Large ribosomal subunit protein eL38B (rpl3802) in Schizosaccharomyces pombe

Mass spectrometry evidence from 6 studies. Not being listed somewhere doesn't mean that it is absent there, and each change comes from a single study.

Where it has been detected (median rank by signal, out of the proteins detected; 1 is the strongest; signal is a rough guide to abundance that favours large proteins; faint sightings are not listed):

• cultured cells  #460 of 2400 (3 studies, 410 to 590)

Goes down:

• Schizosaccharomyces pombe whole-cell lysates; phosphate-free medium for 8 h vs before starvation: 2.2-fold
• Schizosaccharomyces pombe whole-cell lysates; phosphate-free medium for 12 h vs before starvation: 3.4-fold
• Schizosaccharomyces pombe whole-cell lysates; phosphate-free medium for 24 h vs before starvation: 4.4-fold

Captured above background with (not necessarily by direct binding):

• anti-GFP pull-downs from fission yeast cells; Hap2-GFP pull-down vs untagged control: 2-fold (n=3)
• Protein A pull-downs from Schizosaccharomyces pombe cells; Bin3-Protein A pull-down vs untagged control pull-down: quantified only in Bin3 bait (n=2)